## Staphylococcus aureus rpsT – Small ribosomal subunit protein bS20 [Q2FXY6]

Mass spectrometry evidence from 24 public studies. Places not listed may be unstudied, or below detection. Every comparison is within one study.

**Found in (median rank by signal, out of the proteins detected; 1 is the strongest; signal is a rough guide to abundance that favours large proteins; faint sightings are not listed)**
• cultured cells | #230 of 1300 (20 studies, middle half 130 to 390)

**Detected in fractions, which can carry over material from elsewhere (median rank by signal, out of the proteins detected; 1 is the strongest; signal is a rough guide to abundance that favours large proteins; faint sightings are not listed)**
• cultured cells, cytoplasm | #90 of 730 (1 study)
• cultured cells, culture medium | #150 of 950 (2 studies, 140 to 160)
• cultured cells, cell surface | #140 of 630 (2 studies, 120 to 170)

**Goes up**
• stationary phase vs exponential phase [Staphylococcus aureus NCTC8325 cultures in Mueller-Hinton broth]: 2.8x (n=4)
• nanopillar surface NW-850-5 vs smooth titanium control surface [Staphylococcus aureus Newman cells recovered from titanium discs after 24 h]: 1.7x (n=3)
• pknB deletion vs wild type [Staphylococcus aureus cultures exposed to acidic DMEM]: 1.8x (n=4)
• monensin-resistant mutant 2 vs susceptible parent strain [Staphylococcus aureus USA300 JE2 strains grown in Mueller-Hinton broth]: 1.4x (n=2)
• monensin-resistant mutant 4 vs susceptible parent strain [Staphylococcus aureus USA300 JE2 strains grown in Mueller-Hinton broth]: 1.4x (n=2)
• 500 µM 2,2-dipyridyl (6 h) vs untreated [Staphylococcus aureus USA300 LAC wild-type cells grown in TSB]: 1.6x (n=3)

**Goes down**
• A549 cell infection environment vs TSB medium [ciprofloxacin-sensitive Staphylococcus aureus (strain NCTC 8325 background)]: 1.8x (n=3)
• 16 h vs 3 h of growth [cells of Staphylococcus aureus USA300 LAC grown in TSB]: 1.5x (n=4)
• growth on bovine serum vs growth on BHI [Staphylococcus aureus JE2 (MRSA) cultures grown on agar]: 4.2x (n=5)
• growth in milk vs growth on BHI [Staphylococcus aureus JE2 (MRSA) cultures grown on agar]: 12x (n=5)